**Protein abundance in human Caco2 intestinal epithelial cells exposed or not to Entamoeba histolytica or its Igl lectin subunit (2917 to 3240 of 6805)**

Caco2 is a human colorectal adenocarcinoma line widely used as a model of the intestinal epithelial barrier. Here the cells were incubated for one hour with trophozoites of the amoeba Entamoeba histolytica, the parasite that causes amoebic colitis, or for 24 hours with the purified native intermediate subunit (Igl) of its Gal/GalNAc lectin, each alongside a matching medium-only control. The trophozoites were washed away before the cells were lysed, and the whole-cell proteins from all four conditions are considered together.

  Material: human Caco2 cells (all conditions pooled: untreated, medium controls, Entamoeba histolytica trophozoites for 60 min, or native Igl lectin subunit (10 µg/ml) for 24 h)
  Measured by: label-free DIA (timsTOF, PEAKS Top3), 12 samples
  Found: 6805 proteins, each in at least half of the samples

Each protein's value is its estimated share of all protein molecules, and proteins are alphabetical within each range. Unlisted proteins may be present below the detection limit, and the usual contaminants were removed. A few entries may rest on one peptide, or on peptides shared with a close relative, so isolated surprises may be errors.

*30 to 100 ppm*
  AARS2
  ABCA12
  ABCB1
  ABCD3
  ABCF3
  ABI1
  ACAD8
  ADISSP
  AK2
  AKAP12
  AKAP8L
  ALCAM
  ALG1
  ALMS1
  ANAPC5
  AP1M1
  AP1M2
  AP3S1
  APPL2
  ARAP1
  ARHGAP5
  ARHGEF12
  ARID3A
  ARID5B
  ARPC1A
  ASB9
  ATAD5
  ATG16L1
  ATG2B
  ATG5
  ATL2
  ATP6V1E2
  ATRN
  AVL9
  BAG2
  BAZ2A
  BCL2L12
  BCLAF1
  BCS1L
  BECN1
  BID
  BIRC6
  BROX
  BRPF3
  CCDC124
  CCDC85C
  CD2AP
  CDC42BPB
  CDK13
  CDK6
  CDYL2
  CFAP20
  CHKA
  CHMP2B
  CLCN2
  COBL
  COL1A2
  COMMD3
  COPG2
  CRABP2
  CRAT
  CSTF1
  CTBP1
  DAZAP1
  DCAF8
  DDX18
  DENR
  DLG1
  DLGAP4
  DNAJA2
  DNAJB11
  DNAJC16
  DNPEP
  DUOX1
  DYNC1LI1
  EHD1
  EIF2AK4
  EIF2B4
  EIF2B5
  EIF2D
  EIF4A2
  ELL
  EPS8L3
  ERAL1
  ERCC2
  EXOSC7
  FBXL20
  FBXO11
  FBXO30
  FGD4
  FGD6
  FLVCR1
  FOCAD
  FOXK1
  GABPB1
  GAK
  GFUS
  GHITM
  GLRX
  GLTP
  GMIP
  GMPPA
  GNG12
  GNPAT
  GRK2
  GRSF1
  GSTM3
  GTF2E1
  GTF2IRD1
  GTPBP10
  HARS2
  HAUS5
  HDDC2
  HOOK3
  HPS3
  HSD17B11
  HTRA2
  HUS1
  HYCC1
  INPPL1
  INTS10
  IQGAP2
  IRF2BPL
  KBTBD6
  KCMF1
  KDM3B
  KIF20A
  KIFC1
  KLC2
  KPTN
  KYAT3
  LIMK1
  LNPK
  LPCAT1
  LSM14A
  LSM8
  LUC7L3
  LUZP1
  MANF
  MAPK8IP3
  MAT2A
  MDC1
  MEAF6
  MECR
  MED1
  MED12
  MED29
  MGAT5
  MINPP1
  MLH3
  MMS19
  MPHOSPH6
  MPI
  MRPL15
  MRPL34
  MRS2
  MTAP
  MTM1
  MYH13
  MYO15B
  MYO1E
  NAA25
  NAGLU
  NBEAL2
  NDRG3
  NDUFA9
  NDUFAF1
  NDUFAF2
  NECAP1
  NELFB
  NFATC3
  NIF3L1
  NIPSNAP1
  NLN
  NNT
  NOL8
  NPAT
  NSUN3
  NUB1
  NUCB2
  NUDT1
  NUP62
  NXN
  OARD1
  OPTN
  OSBP2
  OSBPL9
  OXR1
  P0DN76
  PABPN1
  PAIP1
  PATL1
  PAWR
  PAXIP1
  PCF11
  PDCD10
  PDHX
  PEG10
  PELO
  PES1
  PEX5
  PGS1
  PHKB
  PIP4K2C
  PKN1
  PKP4
  PLCG2
  PLEKHG3
  PMPCB
  POLI
  POLR1E
  POLR2C
  POLR2M
  POLR3E
  POR
  PPP1R9B
  PPP2CA
  PPP2R5D
  PRC1
  PREPL
  PRKAG1
  PRRC2B
  PRXL2A
  PSME3IP1
  PURA
  PWP1
  RAB14
  RAB23
  RAB4B
  RAB6B
  RABGGTB
  RB1CC1
  RBCK1
  RBM10
  RBM12
  RBM34
  RCOR1
  RFC5
  RIOK2
  RNF7
  RPL26
  RPP38
  RPTOR
  RRM2B
  RRP1B
  RRP9
  RSRC2
  RTF1
  RUSC2
  S100P
  SAV1
  SBNO1
  SCARB2
  SCCPDH
  SCML2
  SDR39U1
  SEC14L2
  SETDB1
  SF3A2
  SFXN1
  SH2D3A
  SH3BP5
  SH3GL1
  SHARPIN
  SLC19A1
  SLC2A8
  SLC35E1
  SLX9
  SMG1
  SMG9
  SMU1
  SMYD2
  SNAPC4
  SNRPA1
  SNRPE
  SNRPF
  SPATS2L
  SPECC1
  SPECC1L
  SRPK1
  SRSF9
  STAM2
  STK24
  SVIL
  SYNRG
  TARBP2
  TBL3
  TFAM
  TFCP2
  TJP3
  TMED7
  TMEM132A
  TMEM68
  TOM1
  TPD52L1
  TRAPPC2L
  TRIM11
  TRIM29
  TRMT1
  TSC22D3
  TTC1
  TUBB3
  TUBB4A
  TXNRD2
  U2AF1
  UBAP2
  UBL4A
  UMPS
  USP4
  UTP14A
  VPS33A
  VPS4A
  VPS50
  VTA1
  WDR36
  WDR75
  WDR82
  WWP2
  ZBED1
  ZFHX4
  ZGPAT
  ZMYM3
  ZNHIT2
  ZNHIT3